**Rattus norvegicus Mast cell protease 1 (Mcpt1) [P09650]**

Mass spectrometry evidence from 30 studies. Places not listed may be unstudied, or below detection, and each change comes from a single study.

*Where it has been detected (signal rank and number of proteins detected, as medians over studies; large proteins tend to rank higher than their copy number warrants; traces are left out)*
- bronchoalveolar lavage fluid	rank 37 of 470 (1 study)
- biotube graft	rank 86 of 1600 (1 study)
- prostate	rank 150 of 3900 (1 study)
- submandibular gland	rank 380 of 4700 (1 study)
- gastrocnemius muscle	rank 170 of 400 (1 study)
- skeletal muscle	rank 440 of 2600 (2 studies, 270 to 610)
- heart	rank 740 of 4100 (10 studies, middle half 620 to 1100)
- muscle	rank 480 of 1400 (1 study)
- plantaris muscle	rank 490 of 1100 (1 study)
- skin	rank 420 of 780 (1 study)
- right ventricle	rank 530 of 1000 (1 study)
- heart left ventricle	rank 1300 of 3400 (3 studies, 880 to 1400)
- thymus	rank 1400 of 3800 (1 study)
- lung	rank 1700 of 5100 (3 studies, 580 to 6100)
- cochlea	rank 1100 of 2000 (1 study)
- ovary	rank 1300 of 2400 (1 study)
- testis	rank 1800 of 2900 (3 studies, 1400 to 2800)
- liver	rank 2700 of 5600 (2 studies, 2600 to 2800)

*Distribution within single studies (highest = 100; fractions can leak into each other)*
- heart 100, lung 84, skeletal muscle 73, testis 11, down to spleen 4
- skeletal muscle 100, lung 10, kidney 6, testis 5
- microvascular fragment spheroids 100, angiotumoroids 66

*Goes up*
- angiotumoroid (tumor cells plus microvascular fragments) vs tumor cell spheroid, in angiotumoroids of primary rat breast tumor cells co-cultured with adipose-derived microvascular fragments in low-attachment culture vs spheroids of primary rat breast tumor cells grown in low-attachment culture: quantified only in Angiotumoroid (n=4)

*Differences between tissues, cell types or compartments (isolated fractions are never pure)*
- defect callus with scaffold vs contralateral bone, non-diabetic rats, 21 days, in femoral bone tissue of rats: 1.9-fold lower (n=4)
- kidney vs lung, in Rattus norvegicus: 14-fold lower (n=8, technical repeats)
- skeletal muscle vs liver, both fresh frozen, in Rattus norvegicus: quantified only in muscle frozen (n=4)
- leg muscle vs kidney, in Rattus norvegicus: 20-fold higher (n=4)
- testis vs liver, both fresh frozen, in Rattus norvegicus: quantified only in testis frozen (n=4)